Yeats2 (YEATS domain-containing protein 2) in Mus musculus

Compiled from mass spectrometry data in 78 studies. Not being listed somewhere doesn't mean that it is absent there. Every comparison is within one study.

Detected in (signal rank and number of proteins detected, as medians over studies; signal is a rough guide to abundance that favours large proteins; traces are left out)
* cortical GFP-negative cells [no. 290 of 4700 (1 study)]
* pancreatic islets [no. 2500 of 8500 (2 studies, 360 to 4600)]
* Th17 cells [no. 2100 of 6000 (1 study)]
* B cells [no. 2400 of 7500 (1 study)]
* NIH-3T3 cells [no. 2400 of 5700 (1 study)]
* pluripotent stem cells [no. 2800 of 7000 (1 study)]
* hippocampal neurons [no. 3000 of 8000 (1 study)]
* blood progenitor cells [no. 3200 of 8300 (1 study)]
* somites [no. 3500 of 7500 (1 study)]
* anterior presomitic mesoderm [no. 3700 of 7500 (1 study)]
* embryonic stem cells [no. 3400 of 5800 (12 studies, middle half 2800 to 3600)]
* spinal cord stem cell cultures [no. 3100 of 4900 (1 study)]
* MutuDC cells [no. 3600 of 6400 (1 study)]
* mIMCD3 cells [no. 3400 of 5400 (1 study)]
* activated CD4+ T cells [no. 3200 of 4800 (1 study)]
* hepatoma cells [no. 4400 of 8600 (1 study)]
* head [no. 3600 of 5800 (1 study)]
* CD8+ T cells [no. 3900 of 6800 (3 studies, 3800 to 4000)]
* embryo [no. 3600 of 5700 (1 study)]
* posterior presomitic mesoderm [no. 4100 of 7400 (1 study)]
* primary myoblasts [no. 3800 of 6000 (1 study)]
* IMG microglial cells [no. 4400 of 8300 (1 study)]
* kidney glomerulus [no. 4600 of 8800 (1 study)]
* muscle stem cells [no. 4000 of 6900 (1 study)]
* cortical neurons [no. 4100 of 6900 (1 study)]
* spermatocytes [no. 4100 of 7000 (1 study)]
* podocytes [no. 4300 of 7400 (1 study)]
* Th2 cells [no. 4400 of 7200 (1 study)]
* spermatogonia [no. 4500 of 7300 (1 study)]
* embryonic fibroblasts [no. 4400 of 6900 (6 studies, 4300 to 5100)]
* MH22a cells [no. 4300 of 6300 (1 study)]
* embryo head [no. 4700 of 7400 (1 study)]
* ovary [no. 4900 of 7900 (1 study)]
* C2C12 cells [no. 4800 of 7200 (1 study)]
* ML-1 cells [no. 4800 of 7100 (1 study)]
* Neuro-2a cells [no. 4900 of 7200 (2 studies, 4700 to 5200)]
* primary neurons [no. 6100 of 9200 (1 study)]
* glomeruli [no. 6400 of 9700 (1 study)]

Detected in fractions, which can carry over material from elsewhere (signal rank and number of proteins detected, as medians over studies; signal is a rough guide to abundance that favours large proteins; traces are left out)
* embryonic stem cells, nucleus [no. 540 of 3100 (1 study)]
* C2C12 cells, nucleus [no. 1000 of 5800 (1 study)]
* pluripotent stem cells, chromatin [no. 1100 of 5600 (1 study)]
* embryonic stem cells, nuclear extract [no. 930 of 3800 (1 study)]
* embryonic stem cells, chromatin [no. 990 of 4200 (3 studies, 760 to 1800)]
* cerebral cortex, synaptosomes [no. 1400 of 8100 (1 study)]
* hippocampus, cytosol [no. 1500 of 7800 (1 study)]
* hippocampus, synaptosomes [no. 1700 of 8100 (1 study)]
* cerebral cortex, cytosol [no. 1700 of 8200 (1 study)]
* brain microvessels, microvascular fragments [no. 2600 of 9100 (1 study)]

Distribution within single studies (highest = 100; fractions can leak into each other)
* fractions of neural stem cells: nucleus 100, whole 27, cytosol 9

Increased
* LPS + IL-4 stimulation vs naive [primary B cells from mouse lymph nodes, activated in culture]: 3.8-fold (n=3)
* activated vs naive [primary B cells from mouse lymph nodes]: 2.7-fold (n=3)
* anti-CD40 + IL-4 (40 h) vs naive [B cells purified from lymph nodes of adult C57BL/6 mice]: 5-fold (n=3)
* anti-IgM (40 h) vs naive [B cells purified from lymph nodes of adult C57BL/6 mice]: 1.8-fold (n=3)
* anti-IgM + anti-CD40 (40 h) vs naive [B cells purified from lymph nodes of adult C57BL/6 mice]: 2.2-fold (n=3)
* anti-IgM + anti-CD40 + IL-4 (40 h) vs naive [B cells purified from lymph nodes of adult C57BL/6 mice]: 3.4-fold (n=3)
* anti-IgM + IL-4 (40 h) vs naive [B cells purified from lymph nodes of adult C57BL/6 mice]: 4-fold (n=3)
* DSS colitis day 80 vs healthy [decellularized extracellular matrix of colon from mice]: 3.3-fold (n=5)
* CYLD-deficient vs wild-type, day 4 of reprogramming [mouse embryonic fibroblasts and early iPSC colonies during reprogramming with Yamanaka factors]: 2.3-fold (n=3)
* 2i + LIF medium vs serum + LIF medium [chromatin purified by SPACE from 46C mouse embryonic stem cells]: 1.7-fold (n=2)
* 96 h vs 0 h [mouse embryonic stem cell-derived gastruloids]: 2-fold (n=3)
* 120 h vs 0 h [mouse embryonic stem cell-derived gastruloids]: 1.6-fold (n=3)
* 72 h vs 0 h [mouse embryonic stem cell-derived gastruloids]: 1.8-fold (n=3)
* dietary restriction vs ad libitum feeding [small intestinal crypts of young mice]: 1.5-fold (n=4)

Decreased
* rapamycin vs no rapamycin, both with anti-IgM + anti-CD40 + IL-4 [primary B cells from mouse lymph nodes, activated in culture]: 2.2-fold (n=3)
* Compound 27 Elovl1 inhibitor (7 days) vs vehicle [membrane fraction of bone marrow cells from INR leukemic mice co-cultured with bone marrow endothelial cells]: 3.4-fold (n=3)
* C. rodentium-attached vs non-attached cells, wild-type infection at 6 dpi [EpCAM+ colonic epithelial cells sorted from distal colon of C57BL/6 mice]: 1.5-fold (n=3)
* zygotene vs leptotene spermatocytes [sorted male germ cells from mouse testis]: 1.9-fold (n=3)

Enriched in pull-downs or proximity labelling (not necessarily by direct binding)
* IFT140 pull-down vs GFP control pull-down, in Wdr35 knockout embryos [immunoprecipitates from E11.5 mouse embryos]: quantified only in KO IFT140 IP (n=6)
* H3K9me3-targeted ProtA-Turbo vs IgG-targeted control, in Suv39h wild-type cells [streptavidin pull-downs after antibody-targeted ProtA-Turbo biotinylation in mouse embryonic stem cells]: quantified only in WT H3K9me3 (n=2)
* full-length ZFP57-TurboID pull-down vs TurboID alone [streptavidin pull-downs of biotinylated proteins from nuclei of mouse embryonic stem cells]: 3.4-fold (n=4)
* biotin-labelled p300 proximity pull-down vs no-biotin control [streptavidin pull-downs from mouse gastruloids expressing a p300 proximity-labelling fusion]: 2.4-fold (n=3)
* anti-PER2 immunoprecipitation vs IgG control, wild-type extract [immunoprecipitates from liver nuclear extracts of mice]: 180-fold (n=2)
* anti-PER2 immunoprecipitation from wild-type vs Per1/2 knockout extract [immunoprecipitates from liver nuclear extracts of mice]: 4.4-fold (n=2)
* BIN1 isoform 1-TurboID vs cytosolic TurboID proximity labeling [streptavidin pull-downs of TurboID-biotinylated proteins from mouse N2a neuroblastoma cells stably expressing TurboID, labelled with 50 µM biotin for 30 min]: 17-fold (n=3)
* Anxa1-Cre APEX2 pull-down vs Cre-negative control, Lrrk2 G2019S vehicle [streptavidin pull-downs of APEX2-biotinylated proteins from the substantia nigra pars compacta of adult mice with Anxa1-Cre-targeted dopamine neurons]: quantified only in G2019S vehicle (n=3)

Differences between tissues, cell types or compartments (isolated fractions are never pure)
* Lgr5-high cells vs Lgr5-low cells [Mus musculus]: 1.8-fold lower (n=12)
* nucleus vs whole cell input [mouse neural stem cells]: 3.7-fold higher (n=4)
* nucleus vs cytosol [mouse neural stem cells]: 11-fold higher (n=4)

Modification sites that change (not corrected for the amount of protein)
* S118 phosphorylation (Q3TUF7): JAK2 V617F vs wild-type JAK2, both untreated [mouse Ba/F3 pro-B cells expressing JAK2]: 2.3-fold lower (n=4)
* S118 phosphorylation (Q3TUF7): day 3 vs day 1 after plating, Erk1 R84H [mouse NIH3T3 cell clones stably expressing human Erk1]: 1.8-fold lower (n=3)
* S124 phosphorylation (Q3TUF7): ruxolitinib and EPO vs EPO alone, wild-type JAK2 [mouse Ba/F3 pro-B cells expressing JAK2]: 1.7-fold lower (n=4)
* S1369 phosphorylation (Q3TUF7): JAK2 V617F vs wild-type JAK2, both untreated [mouse Ba/F3 pro-B cells expressing JAK2]: 2.1-fold lower (n=4)
* S151 phosphorylation (Q3TUF7): Ybx1 shRNA knockdown vs non-targeting shRNA [mouse Ba/F3 pro-B cells expressing JAK2 V617F]: 1.8-fold lower (n=4)
* S446 phosphorylation (Q3TUF7): Ybx1 shRNA knockdown vs non-targeting shRNA [mouse Ba/F3 pro-B cells expressing JAK2 V617F]: 1.7-fold lower (n=4)
* S446 phosphorylation (Q3TUF7): quizartinib (24 h) vs untreated [mouse Ba/F3 cells expressing FLT3-ITD with the insertion in the juxtamembrane domain]: 1.7-fold lower (n=4)
* S462 phosphorylation (Q3TUF7): JAK2 V617F vs wild-type JAK2, both untreated [mouse Ba/F3 pro-B cells expressing JAK2]: quantified only in WT untreated (n=4)
* S464 phosphorylation (Q3TUF7): MEK inhibitor vs DMSO [mouse Ba/F3 pro-B cells expressing JAK2 V617F]: 2.9-fold higher (n=4)
* S464 phosphorylation (Q3TUF7): day 3 vs day 1 after plating, Erk1 R84H [mouse NIH3T3 cell clones stably expressing human Erk1]: 2.2-fold lower (n=3)
* S472 phosphorylation (Q3TUF7): MEK inhibitor vs DMSO [mouse Ba/F3 pro-B cells expressing JAK2 V617F]: 3-fold higher (n=4)
* S534 phosphorylation (Q3TUF7): chronic insulin vs untreated, both insulin-stimulated [mouse 3T3-L1 adipocytes differentiated in culture]: 3.2-fold lower (n=4)
* S534 phosphorylation (Q3TUF7): ruxolitinib and EPO vs EPO alone, wild-type JAK2 [mouse Ba/F3 pro-B cells expressing JAK2]: 1.9-fold higher (n=4)
* S534 phosphorylation (Q3TUF7): 32 °C vs 37 °C, both in 350 mOsm/l medium [quiescent primary lung fibroblasts from mice, grown to confluence in culture]: 1.4-fold higher (n=2)
* S625 phosphorylation (Q3TUF7): HBSS starvation (1 h) vs fed DMEM, in ULK1-re-expressing cells [ULK1/ULK2 double knockout mouse embryonic fibroblasts]: 1.6-fold lower (n=5)
* S640 phosphorylation (Q3TUF7): HBSS starvation (1 h) vs fed DMEM, in ULK1-re-expressing cells [ULK1/ULK2 double knockout mouse embryonic fibroblasts]: 1.7-fold lower (n=5)
* T406 phosphorylation (Q3TUF7): HBSS starvation (1 h) vs fed DMEM, in ULK1-re-expressing cells [ULK1/ULK2 double knockout mouse embryonic fibroblasts]: 1.6-fold lower (n=5)
* T468 phosphorylation (Q3TUF7): MEK inhibitor vs DMSO [mouse Ba/F3 pro-B cells expressing JAK2 V617F]: quantified only in MEK inhibitor (n=4)
* T477 phosphorylation (Q3TUF7): JAK2 V617F vs wild-type JAK2, both untreated [mouse Ba/F3 pro-B cells expressing JAK2]: 1.9-fold lower (n=4)
* T512 phosphorylation (Q3TUF7): JAK2 V617F vs wild-type JAK2, both untreated [mouse Ba/F3 pro-B cells expressing JAK2]: quantified only in V617F untreated (n=4)
* T512 phosphorylation (Q3TUF7): Ybx1 shRNA knockdown vs non-targeting shRNA [mouse Ba/F3 pro-B cells expressing JAK2 V617F]: 1.5-fold lower (n=4)